## GIMAP2, GTPase IMAP family member 2, Homo sapiens [Q9UG22]

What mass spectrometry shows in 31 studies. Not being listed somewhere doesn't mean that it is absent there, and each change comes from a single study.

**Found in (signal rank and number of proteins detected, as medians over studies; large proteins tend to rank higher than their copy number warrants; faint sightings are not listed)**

- CD4+ CAR-T cells [no. 1800 of 5100 (1 study)]
- T-ALL cells [no. 3000 of 7500 (1 study)]
- intermediate monocytes [no. 2300 of 4100 (1 study)]
- endothelial colony forming cells [no. 4100 of 8300 (1 study)]
- peripheral blood mononuclear cells [no. 3600 of 6300 (3 studies, 3400 to 4300)]
- THP-1 macrophages [no. 3500 of 5500 (1 study)]
- MOLT-4 cells [no. 3300 of 5000 (1 study)]
- Jurkat cells [no. 3900 of 7000 (4 studies, 3800 to 5100)]
- naive T cells [no. 3800 of 5400 (1 study)]
- NALM-6 cells [no. 4700 of 8100 (1 study)]
- THP-1 cells [no. 4000 of 5900 (1 study)]
- CD34+ hematopoietic stem/progenitor cells [no. 4400 of 7000 (1 study)]
- SEM cells [no. 4900 of 8100 (1 study)]
- mobilized peripheral blood CD34+ cells [no. 5100 of 8300 (1 study)]
- kidney endothelial cells [no. 5300 of 8500 (1 study)]
- HUVEC [no. 5500 of 8500 (1 study)]
- cardiac endothelial cells [no. 5500 of 8400 (1 study)]
- blood outgrowth endothelial cells [no. 5500 of 8300 (1 study)]
- liver endothelial cells [no. 5600 of 8400 (1 study)]
- lung endothelial cells [no. 5800 of 8500 (1 study)]

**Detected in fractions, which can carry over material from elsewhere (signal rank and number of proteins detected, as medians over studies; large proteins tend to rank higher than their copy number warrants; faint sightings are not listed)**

- THP-1 macrophages, lipid droplets [no. 130 of 1600 (1 study)]

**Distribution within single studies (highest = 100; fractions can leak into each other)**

- SUM149PT cells 100, MDA-MB-157 cells 81, HCC38 cells 78, T47D cells 59, down to HCC1143 cells 13
- P12-ICHIKAWA cells 100, MOLT-13 cells 95, COG-LL-394h cells 91, RPMI-8402 cells 90, down to MN-60 cells 16

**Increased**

- primary B cells isolated from human peripheral blood and cultured | EBV infection (4 days) vs uninfected | 2× (n=3)
- primary B cells isolated from human peripheral blood and cultured | EBV infection (7 days) vs uninfected | 2.3× (n=3)
- primary B cells isolated from human peripheral blood and cultured | EBV infection (14 days) vs uninfected | 2.7× (n=3)
- primary B cells isolated from human peripheral blood and cultured | EBV infection (28 days) vs uninfected | 2.4× (n=3)
- human MEG-01 megakaryoblastic cells | wild-type FLI1 overexpression vs empty vector | 1.6× (n=4)
- human NCI-H1944 lung adenocarcinoma cells | IFN-γ (24 h) vs no IFN-γ, both with negative control siRNA | 2.4× (n=3)
- human NCI-H1944 lung adenocarcinoma cells | IFN-γ (48 h) vs no IFN-γ, both with negative control siRNA | 2.1× (n=3)
- human NCI-H1944 lung adenocarcinoma cells | IFN-γ (24 h) vs no IFN-γ, both with PTP4A1 siRNA | 3× (n=3)
- human NCI-H1944 lung adenocarcinoma cells | IFN-γ (48 h) vs no IFN-γ, both with PTP4A1 siRNA | 2.8× (n=3)
- human OCI-Ly8 diffuse large B cell lymphoma cells | DOT1L inhibitor plus EZH2 inhibitor vs DMSO | 1.5× (n=4)
- PMA-differentiated human THP-1 macrophages vs human THP-1 cells | PMA-differentiated M0 macrophages vs undifferentiated THP-1 monocytes | 2.7× (n=3)
- PMA-differentiated human THP-1 macrophages | M1-like polarization (IFN-gamma + LPS) vs M0 macrophages | 1.8× (n=3)

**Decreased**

- primary human umbilical vein endothelial cells (HUVEC) | 1 mM glyoxal (48 h) vs untreated | 1.5× (n=4)

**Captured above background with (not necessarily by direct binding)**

- anti-Cav-1 pull-downs from human XG-21 myeloma cells vs anti-IgG isotype control pull-downs from human XG-21 myeloma cells | Cav-1 pull-down vs IgG isotype control pull-down | quantified only in Cav-1 IP (n=5)

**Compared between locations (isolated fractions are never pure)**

- Homo sapiens CD4+ T cells | membrane/organelle fraction vs cytosol, resting cells | 6.5× higher (n=3)

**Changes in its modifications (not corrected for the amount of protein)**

- K226 GlyGly(K) remnant of ubiquitin and ISG15 conjugation (Q9UG22): lipid droplets isolated from oleic acid-treated, Mycobacterium tuberculosis-infected human THP-1 macrophages | ISG15 knockdown vs control | 2.1× higher (n=3)